## Organelle assignments of proteins in mock-infected human foreskin fibroblasts at 96 hours (rows 1–251 of 753)

Human foetal foreskin fibroblasts were mock-infected and harvested at 96 hours, as the uninfected counterpart of a late cytomegalovirus infection time point. Organelles were resolved by density gradient fractionation, and proteins were assigned to compartments by matching their fractionation profiles to those of known markers.

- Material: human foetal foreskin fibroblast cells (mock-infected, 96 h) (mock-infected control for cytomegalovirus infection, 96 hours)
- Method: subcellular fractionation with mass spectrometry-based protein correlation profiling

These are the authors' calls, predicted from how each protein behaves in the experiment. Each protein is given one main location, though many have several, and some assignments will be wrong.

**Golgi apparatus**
ADP-ribosylation factor-related protein 1 (ARFRP1); Beta-1,3-galactosyltransferase 6 (B3GALT6); Galactosylgalactosylxylosylprotein 3-beta-glucuronosyltransferase 3 (B3GAT3); Golgi-resident adenosine 3',5'-bisphosphate 3'-phosphatase (BPNT2); Soluble calcium-activated nucleotidase 1 (CANT1); Carbohydrate sulfotransferase 14 (CHST14); Clusterin (CLU): UniProt's location: secreted and cytoplasm; Carboxypeptidase D (CPD): UniProt's location: cell membrane; Divergent protein kinase domain 1A (DIPK1A): UniProt's location: endoplasmic reticulum; DnaJ homolog subfamily C member 13 (DNAJC13): UniProt's location: early endosome and early endosome membrane; EGF-like repeat and discoidin I-like domain-containing protein 3 (EDIL3): UniProt's location: secreted; Endoplasmic reticulum-Golgi intermediate compartment protein 3 (ERGIC3); Protein FAM3C (FAM3C): UniProt's location: secreted and cytoplasmic vesicle; Polypeptide N-acetylgalactosaminyltransferase 2 (GALNT2); N-acetylgalactosaminyltransferase 7 (GALNT7); Golgi apparatus protein 1 (GLG1); Glycosyltransferase 8 domain-containing protein 1 (GLT8D1); Golgi integral membrane protein 4 (GOLIM4); Uncharacterized protein KIAA2013 (KIAA2013).
Cation-dependent mannose-6-phosphate receptor (M6PR): UniProt's location: lysosome; Mannosyl-oligosaccharide 1,2-alpha-mannosidase IA (MAN1A1); Mannosyl-oligosaccharide 1,2-alpha-mannosidase IB (MAN1A2); Endoplasmic reticulum mannosyl-oligosaccharide 1,2-alpha-mannosidase (MAN1B1): UniProt's location: endoplasmic reticulum; Mannosyl-oligosaccharide 1,2-alpha-mannosidase IC (MAN1C1); Alpha-mannosidase 2 (MAN2A1); Lactadherin (MFGE8); Alpha-1,6-mannosyl-glycoprotein 2-beta-N-acetylglucosaminyltransferase (MGAT2); Nucleobindin-1 (NUCB1); Patatin-like phospholipase domain-containing protein 6 (PNPLA6): UniProt's location: endoplasmic reticulum; Ras-related protein Rab-6A (RAB6A); 45 kDa calcium-binding protein (SDF4); Secreted frizzled-related protein 1 (SFRP1): UniProt's location: secreted; Adenosine 3'-phospho 5'-phosphosulfate transporter 1 (SLC35B2); Solute carrier family 38 member 10 (SLC38A10); Small integral membrane protein 7 (SMIM7); CMP-N-acetylneuraminate-beta-galactosamide-alpha-2,3-sialyltransferase 1 (ST3GAL1); Syntaxin-5 (STX5); Synaptogyrin-2 (SYNGR2): UniProt's location: cytoplasmic vesicle membrane and cytoplasmic vesicle.
Transmembrane 9 superfamily member 1 (TM9SF1): UniProt's location: lysosome and cytoplasmic vesicle; Transmembrane 9 superfamily member 2 (TM9SF2); Transmembrane 9 superfamily member 3 (TM9SF3); Transmembrane 9 superfamily member 4 (TM9SF4); Transmembrane emp24 domain-containing protein 4 (TMED4): UniProt's location: endoplasmic reticulum; Putative divalent cation/proton antiporter TMEM165 (TMEM165); Protein-tyrosine sulfotransferase 1 (TPST1); Tetraspanin-3 (TSPAN3); Vacuolar protein sorting-associated protein 45 (VPS45).

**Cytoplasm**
ATP-citrate synthase (ACLY); Cytoplasmic aconitate hydratase (ACO1); Alpha-actinin-1 (ACTN1); Alpha-adducin (ADD1); Alcohol dehydrogenase class-3 (ADH5); Actin filament-associated protein 1 (AFAP1); Adenosylhomocysteinase (AHCY); Neuroblast differentiation-associated protein AHNAK (AHNAK): UniProt's location: nucleus; Axin interactor, dorsalization-associated protein (AIDA); Aldo-keto reductase family 1 member C2 (AKR1C2); Fructose-bisphosphate aldolase A (ALDOA); Annexin A1 (ANXA1); Annexin A2 (ANXA2): UniProt's location: secreted and extracellular space; Annexin A4 (ANXA4): UniProt's location: zymogen granule membrane.
Annexin A5 (ANXA5); Annexin A6 (ANXA6); Annexin A7 (ANXA7); Adenine phosphoribosyltransferase (APRT); ADP-ribosylation factor 1 (ARF1): UniProt's location: Golgi and synapse; Rho GTPase-activating protein 1 (ARHGAP1); Rho GTPase-activating protein 12 (ARHGAP12); Rho GDP-dissociation inhibitor 1 (ARHGDIA); Actin-related protein 2/3 complex subunit 1B (ARPC1B); Actin-related protein 2/3 complex subunit 4 (ARPC4); Bifunctional purine biosynthesis protein ATIC (ATIC); BET1-like protein (BET1L): UniProt's location: Golgi; Myc box-dependent-interacting protein 1 (BIN1); Protein BRICK1 (BRK1).
eIF5-mimic protein 2 (BZW1); Calcium-binding protein 39 (CAB39); Calcium/calmodulin-dependent protein kinase type II subunit delta (CAMK2D): UniProt's location: cell membrane and sarcolemma; Adenylyl cyclase-associated protein 1 (CAP1): UniProt's location: cell membrane; Calpain-1 catalytic subunit (CAPN1); Calpain-2 catalytic subunit (CAPN2); Calpain small subunit 1 (CAPNS1); Cyclin-Y (CCNY): UniProt's location: cell membrane and nucleus; T-complex protein 1 subunit beta (CCT2); T-complex protein 1 subunit gamma (CCT3); T-complex protein 1 subunit delta (CCT4); T-complex protein 1 subunit zeta (CCT6A); T-complex protein 1 subunit eta (CCT7); T-complex protein 1 subunit theta (CCT8).
CD44 antigen (CD44): UniProt's location: cell membrane and cell projection; CD99 antigen-like protein 2 (CD99L2): UniProt's location: cell membrane and cell junction; Hsp90 co-chaperone Cdc37 (CDC37); Chloride intracellular channel protein 4 (CLIC4); Coatomer subunit beta (COPB1); Coatomer subunit gamma-1 (COPG1); Coronin-1B (CORO1B); Coactosin-like protein (COTL1); Cysteine-rich protein 2 (CRIP2); Rootletin (CROCC); Cysteine and glycine-rich protein 1 (CSRP1): UniProt's location: nucleus; Src substrate cortactin (CTTN); Cullin-5 (CUL5): UniProt's location: nucleus; Plasma membrane ascorbate-dependent reductase CYBRD1 (CYBRD1): UniProt's location: cell membrane and apical cell membrane.
Cytoplasmic FMR1-interacting protein 1 (CYFIP1); Aspartate--tRNA ligase, cytoplasmic (DARS1); Discoidin, CUB and LCCL domain-containing protein 2 (DCBLD2): UniProt's location: membrane; Dynactin subunit 1 (DCTN1); DCN1-like protein 3 (DCUN1D3); N(G),N(G)-dimethylarginine dimethylaminohydrolase 1 (DDAH1); Putative hydrolase DDAH2 (DDAH2); DnaJ homolog subfamily A member 2 (DNAJA2): UniProt's location: membrane; Dihydropyrimidinase-related protein 2 (DPYSL2); Cytoplasmic dynein 1 intermediate chain 2 (DYNC1I2); Elongation factor 1-alpha 1 (EEF1A1); Elongation factor 1-delta (EEF1D): UniProt's location: nucleus; Elongation factor 1-gamma (EEF1G); Elongation factor 2 (EEF2).
Ephrin-B1 (EFNB1): UniProt's location: cell membrane and membrane raft; EH domain-containing protein 1 (EHD1): UniProt's location: recycling endosome membrane and early endosome membrane; EH domain-containing protein 2 (EHD2); EH domain-containing protein 4 (EHD4): UniProt's location: early endosome membrane and recycling endosome membrane; Eukaryotic initiation factor 4A-I (EIF4A1); Eukaryotic translation initiation factor 4H (EIF4H); Eukaryotic translation initiation factor 5A-1 (EIF5A); Elongin-B (ELOB): UniProt's location: nucleus; Emerin (EMD): UniProt's location: nucleus; Protein enabled homolog (ENAH); Endonuclease domain-containing 1 protein (ENDOD1): UniProt's location: secreted; Alpha-enolase (ENO1); Band 4.1-like protein 2 (EPB41L2); Band 4.1-like protein 3 (EPB41L3).
S-formylglutathione hydrolase (ESD); Protein eva-1 homolog A (EVA1A): UniProt's location: endoplasmic reticulum and lysosome; Fatty acid synthase (FASN); Fermitin family homolog 2 (FERMT2); Four and a half LIM domains protein 2 (FHL2); Peptidyl-prolyl cis-trans isomerase FKBP1A (FKBP1A); Protein flightless-1 homolog (FLII); Fascin (FSCN1); Glucose-6-phosphate 1-dehydrogenase (G6PD); Rab GDP dissociation inhibitor alpha (GDI1); Rab GDP dissociation inhibitor beta (GDI2); ATPase GET3 (GET3); Glucose-6-phosphate isomerase (GPI); Gelsolin (GSN).
Glutathione S-transferase Mu 3 (GSTM3); Glutathione S-transferase omega-1 (GSTO1); Glutathione S-transferase P (GSTP1); Vigilin (HDLBP); Hepatocyte growth factor-regulated tyrosine kinase substrate (HGS); Adenosine 5'-monophosphoramidase HINT1 (HINT1); Hippocalcin-like protein 1 (HPCAL1): UniProt's location: membrane; Heat shock protein HSP 90-alpha (HSP90AA1); Heat shock protein HSP 90-beta (HSP90AB1); Heat shock protein beta-1 (HSPB1); Heat shock protein 105 kDa (HSPH1); Isocitrate dehydrogenase [NADP] cytoplasmic (IDH1); Insulin-like growth factor 2 mRNA-binding protein 2 (IGF2BP2); Insulin-like growth factor-binding protein 5 (IGFBP5).
Importin-7 (IPO7); Importin subunit beta-1 (KPNB1); Ragulator complex protein LAMTOR3 (LAMTOR3): UniProt's location: late endosome membrane; LIM and SH3 domain protein 1 (LASP1); L-lactate dehydrogenase A chain (LDHA); L-lactate dehydrogenase B chain (LDHB); Lipoma-preferred partner (LPP); Alpha-mannosidase 2x (MAN2A2): UniProt's location: Golgi; Mitogen-activated protein kinase 3 (MAPK3); Myristoylated alanine-rich C-kinase substrate (MARCKS); MARCKS-related protein (MARCKSL1); Serine/threonine-protein kinase MARK2 (MARK2); Malate dehydrogenase, cytoplasmic (MDH1); Major vault protein (MVP).
Unconventional myosin-Ic (MYO1C); N-acetyl-D-glucosamine kinase (NAGK); Nucleosome assembly protein 1-like 1 (NAP1L1); Neogenin (NEO1): UniProt's location: cell membrane; Na(+)/H(+) exchange regulatory cofactor NHE-RF1 (NHERF1); Protein Niban 2 (NIBAN2); Neurogenic locus notch homolog protein 2 (NOTCH2); GTPase NRas (NRAS): UniProt's location: cell membrane and Golgi; Vesicle-fusing ATPase (NSF); NSFL1 cofactor p47 (NSFL1C); Nuclear migration protein nudC (NUDC); Palladin (PALLD); Paralemmin-1 (PALM): UniProt's location: cell membrane and cell projection; PALM2-AKAP2 fusion protein (PALM2AKAP2): UniProt's location: apical cell membrane.
Poly(rC)-binding protein 1 (PCBP1); PDZ and LIM domain protein 1 (PDLIM1); PDZ and LIM domain protein 5 (PDLIM5); Astrocytic phosphoprotein PEA-15 (PEA15); Phosphatidylethanolamine-binding protein 1 (PEBP1); ATP-dependent 6-phosphofructokinase, platelet type (PFKP); Profilin-1 (PFN1); Phosphoglycerate mutase 1 (PGAM1); 6-phosphogluconate dehydrogenase, decarboxylating (PGD); Phosphoglycerate kinase 1 (PGK1); D-3-phosphoglycerate dehydrogenase (PHGDH); Pleckstrin homology-like domain family B member 1 (PHLDB1); Phosphatidylinositol 4-phosphate 5-kinase type-1 gamma (PIP5K1C); Pyruvate kinase PKM (PKM).
1-phosphatidylinositol 4,5-bisphosphate phosphodiesterase beta-3 (PLCB3); Pleckstrin homology domain-containing family O member 2 (PLEKHO2); Perilipin-3 (PLIN3); Plastin-3 (PLS3); Peptidyl-prolyl cis-trans isomerase A (PPIA); Serine/threonine-protein phosphatase PP1-beta catalytic subunit (PPP1CB); Protein phosphatase 1 regulatory subunit 12C (PPP1R12C); Phostensin (PPP1R18); Serine/threonine-protein phosphatase 2A catalytic subunit beta isoform (PPP2CB); Serine/threonine-protein phosphatase 2A 65 kDa regulatory subunit A alpha isoform (PPP2R1A); Serine/threonine-protein phosphatase 2B catalytic subunit beta isoform (PPP3CB); PRA1 family protein 2 (PRAF2): UniProt's location: endosome membrane; Peroxiredoxin-1 (PRDX1); Peroxiredoxin-2 (PRDX2).
Peroxiredoxin-6 (PRDX6); cAMP-dependent protein kinase catalytic subunit alpha (PRKACA); cAMP-dependent protein kinase type II-beta regulatory subunit (PRKAR2B); Proteasome subunit alpha type-2 (PSMA2); Proteasome subunit alpha type-4 (PSMA4); Proteasome subunit alpha type-7 (PSMA7); Proteasome subunit beta type-7 (PSMB7); 26S proteasome regulatory subunit 7 (PSMC2); 26S proteasome regulatory subunit 6A (PSMC3); 26S proteasome regulatory subunit 6B (PSMC4); 26S proteasome regulatory subunit 10B (PSMC6); 26S proteasome non-ATPase regulatory subunit 13 (PSMD13); 26S proteasome non-ATPase regulatory subunit 2 (PSMD2); Proteasome activator complex subunit 1 (PSME1).
Proteasome activator complex subunit 2 (PSME2); Poliovirus receptor (PVR): UniProt's location: cell membrane and secreted; Glycogen phosphorylase, brain form (PYGB); Rab11 family-interacting protein 1 (RAB11FIP1); Ras-related protein Rab-13 (RAB13); Ras-related protein Rab-1A (RAB1A); Ras-related protein Rab-34 (RAB34); Small ribosomal subunit protein RACK1 (RACK1); GTP-binding nuclear protein Ran (RAN); Ran-specific GTPase-activating protein (RANBP1); Rap1 GTPase-GDP dissociation stimulator 1 (RAP1GDS1); Ras-related protein Rap-2c (RAP2C); Radixin (RDX); GTP-binding protein Rheb (RHEB).
Transforming protein RhoA (RHOA); Ribonuclease inhibitor (RNH1); Roundabout homolog 1 (ROBO1): UniProt's location: cell membrane and cell projection; X-linked retinitis pigmentosa GTPase regulator-interacting protein 1 (RPGRIP1): UniProt's location: cell projection and cilium; Large ribosomal subunit protein eL19 (RPL19); Large ribosomal subunit protein uL29 (RPL35); Small ribosomal subunit protein uS15 (RPS13); Small ribosomal subunit protein uS9 (RPS16).

Golgi assignments include RAB6A, MAN2A1, TPST1 and the mannose-6-phosphate receptor, and peroxisomal ones include PEX14, EHHADH and AGPS.